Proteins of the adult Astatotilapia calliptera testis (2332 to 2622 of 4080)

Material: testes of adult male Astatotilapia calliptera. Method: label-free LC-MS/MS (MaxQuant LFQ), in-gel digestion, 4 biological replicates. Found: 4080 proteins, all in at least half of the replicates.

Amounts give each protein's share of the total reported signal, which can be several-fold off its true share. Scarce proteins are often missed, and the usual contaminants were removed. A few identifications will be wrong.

rank	id	accession	protein name	abundance (ppm)
2332	s100a10a	ENSACLP00000014601.1	protein S100-A10-like	36
2333	eif1axb	ENSACLP00000022708.1	eukaryotic translation initia	36
2334	osbp	ENSACLP00000039877.1	oxysterol-binding protein 1-lik	36
2335	rbm10	ENSACLP00000012927.1	RNA-binding protein 10-like	36
2336	RRAGC	ENSACLP00000000748.1	Ras related GTP binding C	36
2337	sumo1	ENSACLP00000018908.1	small ubiquitin like modifier	36
2338	spartb	ENSACLP00000037458.1	spartin-like	36
2339	ENSACLP00000022342.1	ENSACLP00000022342.1		36
2340	cd151l	ENSACLP00000018040.1	CD151 antigen-like	36
2341	smc1al	ENSACLP00000007077.1	structural maintenance of chr	36
2342	fblim1	ENSACLP00000031657.1	filamin binding LIM protein 1	36
2343	soul4	ENSACLP00000006319.1	heme-binding protein 1-like	36
2344	dnajb1b	ENSACLP00000035674.1	DnaJ heat shock protein famil	36
2345	rnmt	ENSACLP00000009040.1	RNA (guanine-7-) methyltransfe	36
2346	arfgap2	ENSACLP00000003256.1	ADP ribosylation factor GTPase	36
2347	stat3	ENSACLP00000004636.1	signal transducer and activator	36
2348	pfdn6	ENSACLP00000034466.1	prefoldin subunit 6	36
2349	cpda	ENSACLP00000031701.1	carboxypeptidase D	36
2350	nme3	ENSACLP00000011395.1	NME/NM23 nucleoside diphosphate	36
2351	lrp1aa	ENSACLP00000003446.1	low density lipoprotein recep	36
2352	znrd2	ENSACLP00000012699.1	zinc ribbon domain containing	36
2353	ENSACLP00000021475.1	ENSACLP00000021475.1		36
2354	erh	ENSACLP00000000494.1	enhancer of rudimentary homolog	35
2355	elp4	ENSACLP00000011744.1	elongator acetyltransferase com	35
2356	fam50a	ENSACLP00000013451.1	family with sequence similari	35
2357	cert1a	ENSACLP00000006465.1	collagen type IV alpha-3-bin	35
2358	pin4	ENSACLP00000003056.1	peptidylprolyl cis/trans isomera	35
2359	fam91a1	ENSACLP00000026238.1	family with sequence similar	35
2360	ttc38	ENSACLP00000010085.1	tetratricopeptide repeat domain	35
2361	kras	ENSACLP00000041097.1	KRAS proto-oncogene, GTPase	35
2362	clybl	ENSACLP00000039369.1	citrate lyase beta like	35
2363	dlgap5	ENSACLP00000022255.1	DLG associated protein 5	35
2364	akap8l	ENSACLP00000009240.1	A-kinase anchor protein 8-lik	35
2365	wdr66	ENSACLP00000034447.1	WD repeat domain 66	35
2366	fahd1	ENSACLP00000041514.1	fumarylacetoacetate hydrolase d	35
2367	lamb1b	ENSACLP00000022747.1	laminin subunit beta-1-like	35
2368	ppp2r5a	ENSACLP00000034857.1	protein phosphatase 2 regula	35
2369	txn2	ENSACLP00000001688.1	thioredoxin 2	35
2370	picalmb	ENSACLP00000014124.1	phosphatidylinositol-bindin	35
2371	tmem205	ENSACLP00000003580.1	transmembrane protein 205	35
2372	si:ch211-156b7.4	ENSACLP00000016261.1		35
2373	enosf1	ENSACLP00000001724.1	enolase superfamily member 1	35
2374	tpm4a	ENSACLP00000003070.1	tropomyosin 4	35
2375	slmapa	ENSACLP00000013604.1	sarcolemma associated protein	35
2376	atxn3	ENSACLP00000032778.1	ataxin-3-like	35
2377	ENSACLP00000037526.1	ENSACLP00000037526.1		35
2378	osgep	ENSACLP00000027051.1	O-sialoglycoprotein endopeptida	35
2379	ENSACLP00000032869.1	ENSACLP00000032869.1		35
2380	ENSACLP00000009271.1	ENSACLP00000009271.1	ras-related protein Rab-14-like	35
2381	copz1	ENSACLP00000010221.1	coatomer protein complex subun	35
2382	vps26b	ENSACLP00000013525.1	VPS26, retromer complex compo	35
2383	cpsf3	ENSACLP00000021431.1	cleavage and polyadenylation	35
2384	coro1a	ENSACLP00000035469.1	coronin-1A-like	35
2385	vps26a	ENSACLP00000012134.1	VPS26, retromer complex compon	35
2386	ttll12	ENSACLP00000021694.1	tubulin tyrosine ligase like 12	35
2387	pars2	ENSACLP00000013952.1	prolyl-tRNA synthetase 2, mit	35
2388	tmem11	ENSACLP00000010874.1	transmembrane protein 11	35
2389	glrx5	ENSACLP00000011357.1	glutaredoxin-related protein 5	34
2390	ENSACLP00000021504.1	ENSACLP00000021504.1		34
2391	ppcs	ENSACLP00000022387.1	phosphopantothenoylcysteine synt	34
2392	carhsp1	ENSACLP00000013374.1	calcium regulated heat stabl	34
2393	pnp5b	ENSACLP00000006763.1	purine nucleoside phosphorylase-	34
2394	usp47	ENSACLP00000001765.1	ubiquitin specific peptidase 4	34
2395	ENSACLP00000015423.1	ENSACLP00000015423.1	coiled-coil domain containing 39	34
2396	macroh2a2	ENSACLP00000009121.1	core histone macro-H2A.2	34
2397	hacl1	ENSACLP00000004621.1	2-hydroxyacyl-CoA lyase 1	34
2398	rtca	ENSACLP00000030695.1	RNA 3-terminal phosphate cyclase	34
2399	ap3d1	ENSACLP00000002557.1	adaptor related protein complex	34
2400	ENSACLP00000005483.1	ENSACLP00000005483.1	coiled-coil domain-containing protein 42 homolog	34
2401	ATP6V1C1	ENSACLP00000016636.1	ATPase H+ transporting V1 sub	34
2402	bphl	ENSACLP00000035353.1	biphenyl hydrolase like	34
2403	rpusd2	ENSACLP00000028786.1	RNA pseudouridine synthase do	34
2404	ENSACLP00000018126.1	ENSACLP00000018126.1	ectonucleotide pyrophosphatase/phosphodiesterase f	34
2405	serpind1	ENSACLP00000015098.1	serpin family D member 1	34
2406	MFAP4	ENSACLP00000026653.1	microfibril-associated glycoprot	34
2407	nnt2	ENSACLP00000024816.1	NAD(P) transhydrogenase, mitocho	34
2408	si:ch73-132f6.5	ENSACLP00000024038.1		34
2409	ENSACLP00000012552.1	ENSACLP00000012552.1	surfeit locus protein 4-like	34
2410	xrcc1	ENSACLP00000002286.1	X-ray repair cross complementi	34
2411	wdr18	ENSACLP00000028978.1	WD repeat domain 18	34
2412	lipf	ENSACLP00000023884.1	lysosomal acid lipase/cholesteryl e	34
2413	ENSACLP00000006747.1	ENSACLP00000006747.1	coiled-coil domain-containing protein 151-like	34
2414	mtfr1l	ENSACLP00000024884.1	mitochondrial fission regulat	34
2415	pold2	ENSACLP00000017593.1	polymerase (DNA directed), de	34
2416	kctd12b	ENSACLP00000007524.1	potassium channel tetrameris	34
2417	phpt1	ENSACLP00000040469.1	14 kDa phosphohistidine phospha	34
2418	akap12b	ENSACLP00000028276.1	A kinase (PRKA) anchor prote	34
2419	exosc8	ENSACLP00000004468.1	exosome component 8	34
2420	si:dkey-26c10.5	ENSACLP00000033974.1	C-type lectin domai	34
2421	csnk2b	ENSACLP00000010603.1	casein kinase II subunit beta	33
2422	SLC9A3R1	ENSACLP00000036727.1	Na(+)/H(+) exchange regulat	33
2423	rabggtb	ENSACLP00000009282.1	Rab geranylgeranyltransferase	33
2424	dync1li1	ENSACLP00000030706.1	cytoplasmic dynein 1 light	33
2425	creg1	ENSACLP00000005994.1	cellular repressor of E1A sti	33
2426	zgc:56585	ENSACLP00000022869.1	15-hydroxyprostaglandin de	33
2427	idua	ENSACLP00000030769.1	alpha-L-iduronidase	33
2428	ENSACLP00000029908.1	ENSACLP00000029908.1	threonine--tRNA ligase, cytoplasmic-like	33
2429	ARMC6	ENSACLP00000002926.1	armadillo repeat containing 6	33
2430	cptp	ENSACLP00000027764.1	ceramide-1-phosphate transfer pro	33
2431	hip1	ENSACLP00000010412.1	huntingtin interacting protein	33
2432	agpat3	ENSACLP00000031472.1	1-acylglycerol-3-phosphate O	33
2433	dph5	ENSACLP00000031234.1	diphthamide biosynthesis 5	33
2434	ENSACLP00000011012.1	ENSACLP00000011012.1	rho-related GTP-binding protein RhoA-D	33
2435	ap3b1a	ENSACLP00000038770.1	adaptor related protein compl	33
2436	fn3krp	ENSACLP00000034474.1	fructosamine 3 kinase related	33
2437	birc6	ENSACLP00000018312.1	baculoviral IAP repeat containing	33
2438	tcea1	ENSACLP00000019823.1	transcription elongation fact	33
2439	pdp1	ENSACLP00000011325.1	pyruvate dehyrogenase phosphata	33
2440	ENSACLP00000036204.1	ENSACLP00000036204.1	CD97 antigen-like	33
2441	ube2d1a	ENSACLP00000028776.1	ubiquitin-conjugating enzym	33
2442	igbp1	ENSACLP00000010111.1	immunoglobulin binding protein 1	33
2443	sdf4	ENSACLP00000027112.1	stromal cell derived factor 4	33
2444	CFAP61	ENSACLP00000015776.1	cilia and flagella associate	33
2445	vma21	ENSACLP00000006421.1	vacuolar ATPase assembly factor	33
2446	bcl2l13	ENSACLP00000012305.1	BCL2 like 13	33
2447	ecm1b	ENSACLP00000026063.1	extracellular matrix protein 1	33
2448	hspb1	ENSACLP00000007848.1	heat shock protein family B (sma	33
2449	cd82b	ENSACLP00000011807.1	CD82 molecule	33
2450	ENSACLP00000004755.1	ENSACLP00000004755.1	LIM domain and actin-binding protein 1-like	33
2451	gpx7	ENSACLP00000034515.1	glutathione peroxidase 7	33
2452	ENSACLP00000010641.1	ENSACLP00000010641.1	alpha-1-antitrypsin homolog	32
2453	acy1	ENSACLP00000027970.1	aminoacylase 1	32
2454	sumf2	ENSACLP00000010017.1	sulfatase modifying factor 2	32
2455	cdc34a	ENSACLP00000002095.1	ubiquitin-conjugating enzyme E	32
2456	ENSACLP00000017600.1	ENSACLP00000017600.1	serine/threonine-protein phosphatase PP1-beta c	32
2457	ENSACLP00000026144.1	ENSACLP00000026144.1	arylamine N-acetyltransferase, pineal gland isoz	32
2458	naa50	ENSACLP00000039691.1	N(alpha)-acetyltransferase 50,	32
2459	ogal	ENSACLP00000028742.1	protein O-GlcNAcase-like	32
2460	clstn2	ENSACLP00000009695.1	calsyntenin 2	32
2461	psmc3ip	ENSACLP00000005687.1	PSMC3 interacting protein	32
2462	ago4	ENSACLP00000007683.1	protein argonaute-4	32
2463	ENSACLP00000007637.1	ENSACLP00000007637.1	actin, cytoplasmic	32
2464	alpl	ENSACLP00000003154.1	alkaline phosphatase, biomineraliz	32
2465	HUS1B	ENSACLP00000027123.1	HUS1 checkpoint clamp component	32
2466	edf1	ENSACLP00000012466.1	endothelial differentiation rel	32
2467	pdlim5b	ENSACLP00000022104.1	PDZ and LIM domain protein 5	32
2468	tmco1	ENSACLP00000039980.1	transmembrane and coiled-coil	32
2469	ift81	ENSACLP00000002111.1	intraflagellar transport 81	32
2470	EIF5AL1	ENSACLP00000006578.1	eukaryotic translation initi	32
2471	NAA15	ENSACLP00000016225.1	N(alpha)-acetyltransferase 15, N	32
2472	ENSACLP00000011135.1	ENSACLP00000011135.1	alpha-mannosidase 2-like	32
2473	ENSACLP00000023033.1	ENSACLP00000023033.1		32
2474	naalad2	ENSACLP00000035008.1	folate hydrolase 1B	32
2475	ddhd2	ENSACLP00000002744.1	DDHD domain containing 2	32
2476	scinla	ENSACLP00000039452.1	scinderin like a	32
2477	rnls	ENSACLP00000023947.1	renalase, FAD dependent amine oxidas	32
2478	wdr4	ENSACLP00000008988.1	WD repeat domain 4	32
2479	man2b2	ENSACLP00000013179.1	mannosidase alpha class 2B mem	32
2480	gkup	ENSACLP00000026821.1	glucuronokinase 1-like	32
2481	yars2	ENSACLP00000038955.1	tyrosyl-tRNA synthetase 2	32
2482	lmf2a	ENSACLP00000035067.1	lipase maturation factor 2	32
2483	taf15	ENSACLP00000010567.1	TAF15 RNA polymerase II, TATA	32
2484	chmp7	ENSACLP00000023600.1	charged multivesicular body p	32
2485	ENSACLP00000036421.1	ENSACLP00000036421.1	torsin 1A interacting protein 2	32
2486	c7a	ENSACLP00000021901.1	complement component C7-like	32
2487	l2hgdh	ENSACLP00000002749.1	L-2-hydroxyglutarate dehydro	32
2488	ttc7b	ENSACLP00000036945.1	tetratricopeptide repeat domai	32
2489	arrb2a	ENSACLP00000039267.1	arrestin beta 2	32
2490	uqcr10	ENSACLP00000023236.1	cytochrome b-c1 complex subun	31
2491	usp4	ENSACLP00000035708.1	ubiquitin specific peptidase 4	31
2492	get4	ENSACLP00000027324.1	guided entry of tail-anchored p	31
2493	ENSACLP00000026195.1	ENSACLP00000026195.1	arylamine N-acetyltransferase, pineal gland isoz	31
2494	derl1	ENSACLP00000032600.1	derlin 1	31
2495	slc8a2a	ENSACLP00000005343.1	sodium/calcium exchanger 2-lik	31
2496	wdr47a	ENSACLP00000001947.1	WD repeat domain 47	31
2497	cspg4	ENSACLP00000037185.1	chondroitin sulfate proteoglyc	31
2498	sgsh	ENSACLP00000029812.1	N-sulfoglucosamine sulfohydrolase	31
2499	bcs1l	ENSACLP00000004356.1	mitochondrial chaperone BCS1	31
2500	oxsr1a	ENSACLP00000027973.1	serine/threonine-protein kin	31
2501	pir	ENSACLP00000030587.1	pirin	31
2502	ENSACLP00000009279.1	ENSACLP00000009279.1	small ubiquitin-related modifier 2-like	31
2503	tmem161a	ENSACLP00000006974.1	transmembrane protein 161A	31
2504	ENSACLP00000013450.1	ENSACLP00000013450.1		31
2505	sumf1	ENSACLP00000002721.1	sulfatase modifying factor 1	31
2506	bag1	ENSACLP00000019677.1	BCL2 associated athanogene 1	31
2507	zcchc8	ENSACLP00000034762.1	zinc finger CCHC-type contai	31
2508	ENSACLP00000000742.1	ENSACLP00000000742.1	signal transducer and activator of transcription	31
2509	pank2	ENSACLP00000020368.1	pantothenate kinase 2	31
2510	asmtl	ENSACLP00000038851.1	acetylserotonin O-methyltrans	31
2511	tardbpl	ENSACLP00000037706.1	TAR DNA binding protein, lik	31
2512	xpo1a	ENSACLP00000023160.1	exportin 1 (CRM1 homolog, yeas	31
2513	ENSACLP00000013069.1	ENSACLP00000013069.1	CD74 molecule	31
2514	pald1a	ENSACLP00000007509.1	phosphatase domain containing	31
2515	pak2b	ENSACLP00000020971.1	p21 (RAC1) activated kinase 2	30
2516	timm13	ENSACLP00000031273.1	translocase of inner mitochondri	30
2517	minpp1b	ENSACLP00000024104.1	multiple inositol polyphosphate	30
2518	nckipsd	ENSACLP00000031381.1	NCK interacting protein with	30
2519	zfyve19	ENSACLP00000004983.1	zinc finger FYVE-type conta	30
2520	exosc2	ENSACLP00000020029.1	exosome component 2	30
2521	unm_hu7910	ENSACLP00000028283.1	aspartate beta-hydroxylas	30
2522	sf3b2	ENSACLP00000021811.1	splicing factor 3b subunit 2	30
2523	ENSACLP00000039423.1	ENSACLP00000039423.1		30
2524	itm2bb	ENSACLP00000021957.1	integral membrane protein 2B	30
2525	srsf5a	ENSACLP00000040317.1	serine and arginine rich spli	30
2526	ENSACLP00000032300.1	ENSACLP00000032300.1	histamine N-methyltransferase-like	30
2527	ENSACLP00000011000.1	ENSACLP00000011000.1		30
2528	poldip2	ENSACLP00000023166.1	DNA polymerase delta intera	30
2529	serpini1	ENSACLP00000005720.1	serpin family I member 1	30
2530	mblac1	ENSACLP00000019191.1	metallo-beta-lactamase domain co	30
2531	pgpep1	ENSACLP00000010560.1	pyroglutamyl-peptidase 1-lik	30
2532	gabarapb	ENSACLP00000006432.1	GABA type A receptor-associa	30
2533	itga3b	ENSACLP00000019887.1	integrin alpha-3-like	30
2534	ENSACLP00000009215.1	ENSACLP00000009215.1	radial spoke head 14 homolog	30
2535	rps6ka3b	ENSACLP00000022505.1	ribosomal protein S6 kinase	30
2536	syncripl	ENSACLP00000025563.1	heterogeneous nuclear ribon	30
2537	elmod2	ENSACLP00000035748.1	ELMO domain containing 2	30
2538	phf5a	ENSACLP00000028220.1	PHD finger protein 5A	30
2539	ap1g2	ENSACLP00000029732.1	AP-1 complex subunit gamma-1-	30
2540	prkar1b	ENSACLP00000041196.1	protein kinase cAMP-dependent	30
2541	SYAP1	ENSACLP00000032456.1	synapse-associated protein 1-li	29
2542	RPL5	ENSACLP00000012639.1	60S ribosomal protein L5-like	29
2543	stab1	ENSACLP00000007949.1	stabilin 1	29
2544	ppp2r5eb	ENSACLP00000012827.1	protein phosphatase 2, regula	29
2545	srsf9	ENSACLP00000023120.1	serine and arginine rich splic	29
2546	gigyf2	ENSACLP00000034357.1	GRB10 interacting GYF protein	29
2547	ENSACLP00000023197.1	ENSACLP00000023197.1		29
2548	nup188	ENSACLP00000041420.1	nucleoporin 188	29
2549	myo1ca	ENSACLP00000017279.1	myosin Ic, paralog a	29
2550	ENSACLP00000030683.1	ENSACLP00000030683.1	thy-1 membrane glycoprotein-like	29
2551	map7d3	ENSACLP00000000502.1	MAP7 domain containing 3	29
2552	ccdc40	ENSACLP00000018596.1	coiled-coil domain containing 40	29
2553	ENSACLP00000021191.1	ENSACLP00000021191.1	beta-2-microglobulin-like	29
2554	C12orf57	ENSACLP00000037503.1	chromosome 12 open reading	29
2555	trafd1	ENSACLP00000035602.1	TRAF-type zinc finger domain	29
2556	dnajc19	ENSACLP00000038307.1	DnaJ (Hsp40) homolog, subfami	29
2557	ppp1r8b	ENSACLP00000041225.1	protein phosphatase 1 regul	29
2558	rps29	ENSACLP00000001280.1	ribosomal protein S29	29
2559	acot8	ENSACLP00000036008.1	acyl-CoA thioesterase 8	29
2560	dcxr	ENSACLP00000001057.1	dicarbonyl and L-xylulose reduct	29
2561	supt6h	ENSACLP00000008567.1	SPT6 homolog, histone chaper	29
2562	ralgapb	ENSACLP00000019843.1	Ral GTPase activating protei	29
2563	acsl3b	ENSACLP00000040488.1	long-chain-fatty-acid--CoA li	29
2564	katnb1	ENSACLP00000036851.1	katanin p80 (WD repeat contain	29
2565	rhogc	ENSACLP00000007513.1	ras homolog gene family, member	29
2566	prkdc	ENSACLP00000023092.1	protein kinase, DNA-activated,	29
2567	tex264a	ENSACLP00000034963.1	testis expressed 264, ER-pha	29
2568	exoc4	ENSACLP00000036516.1	exocyst complex component 4	29
2569	dnajc3b	ENSACLP00000013994.1	dnaJ homolog subfamily C mem	29
2570	ENSACLP00000016411.1	ENSACLP00000016411.1	cytochrome P450 2J2-like	29
2571	GABARAPL2	ENSACLP00000038065.1	gamma-aminobutyric acid rec	29
2572	emb	ENSACLP00000029690.1	embigin	29
2573	bcl2l1	ENSACLP00000010478.1	BCL2 like 1	29
2574	TRAPPC2B	ENSACLP00000009728.1	trafficking protein particl	29
2575	rnf20	ENSACLP00000013723.1	ring finger protein 20, E3 ubiq	28
2576	stub1	ENSACLP00000016363.1	STIP1 homology and U box-contai	28
2577	dpydb	ENSACLP00000002716.1	dihydropyrimidine dehydrogenas	28
2578	ENSACLP00000016683.1	ENSACLP00000016683.1	myelin-associated glycoprotein-like	28
2579	ENSACLP00000030980.1	ENSACLP00000030980.1	elastase-1-like	28
2580	DCTN6	ENSACLP00000017567.1	dynactin subunit 6	28
2581	glg1b	ENSACLP00000013774.1	Golgi apparatus protein 1-like	28
2582	mpdu1b	ENSACLP00000019182.1	mannose-P-dolichol utilization	28
2583	erlec1	ENSACLP00000001550.1	endoplasmic reticulum lectin	28
2584	gsk3ab	ENSACLP00000038681.1	glycogen synthase kinase-3 al	28
2585	magt1	ENSACLP00000010141.1	magnesium transporter protein 1-	28
2586	ENSACLP00000013420.1	ENSACLP00000013420.1		28
2587	ENSACLP00000001849.1	ENSACLP00000001849.1	mitochondrial amidoxime-reducing component 1-lik	28
2588	sybl1	ENSACLP00000035120.1	vesicle associated membrane pr	28
2589	nid2a	ENSACLP00000040016.1	nidogen 2	28
2590	dip2bb	ENSACLP00000001603.1	disco-interacting protein 2 ho	28
2591	thumpd1	ENSACLP00000007132.1	THUMP domain containing 1	28
2592	psmb10	ENSACLP00000028316.1	proteasome subunit beta type-7-	28
2593	utrn	ENSACLP00000027373.1	utrophin	28
2594	tpk2	ENSACLP00000003349.1	nudix hydrolase 20, chloroplast	28
2595	dnajc5gb	ENSACLP00000004299.1	DnaJ (Hsp40) homolog, subf	28
2596	nudt12	ENSACLP00000037206.1	nudix hydrolase 12	28
2597	hddc2	ENSACLP00000011422.1	HD domain containing 2	28
2598	rab8a	ENSACLP00000015464.1	ras-related protein Rab-8A-li	28
2599	lrrc40	ENSACLP00000030342.1	leucine rich repeat containing	28
2600	hephl1b	ENSACLP00000033315.1	hephaestin-like protein 1	28
2601	PPP1CC	ENSACLP00000001736.1	protein phosphatase 1 catalytic	28
2602	hexim1	ENSACLP00000000874.1	protein HEXIM-like	28
2603	ENSACLP00000006872.1	ENSACLP00000006872.1	butyrylcholinesterase	28
2604	eif4ebp3l	ENSACLP00000037118.1	eukaryotic translation init	28
2605	ENSACLP00000001322.1	ENSACLP00000001322.1		27
2606	rhoab	ENSACLP00000031158.1	rho-related GTP-binding protein	27
2607	ENSACLP00000037401.1	ENSACLP00000037401.1		27
2608	edc3	ENSACLP00000010583.1	enhancer of mRNA-decapping prote	27
2609	ccdc58	ENSACLP00000040004.1	coiled-coil domain containing	27
2610	snx1b	ENSACLP00000018910.1	sorting nexin 1b	27
2611	gnaia	ENSACLP00000040040.1	guanine nucleotide-binding pro	27
2612	fkbp1b	ENSACLP00000037863.1	FKBP prolyl isomerase 1B	27
2613	tnr	ENSACLP00000039442.1	tenascin R	27
2614	ENSACLP00000021806.1	ENSACLP00000021806.1		27
2615	nubp2	ENSACLP00000015441.1	nucleotide binding protein 2	27
2616	stx8	ENSACLP00000009067.1	syntaxin 8	27
2617	usp11	ENSACLP00000015548.1	ubiquitin specific peptidase 11	27
2618	ciao1	ENSACLP00000016365.1	cytosolic iron-sulfur assembly	27
2619	snx30	ENSACLP00000036550.1	sorting nexin family member 30	27
2620	lbr	ENSACLP00000026777.1	lamin B receptor	27
2621	wdr82	ENSACLP00000021479.1	WD repeat domain 82	27
2622	AHCYL2	ENSACLP00000004917.1	adenosylhomocysteinase like	27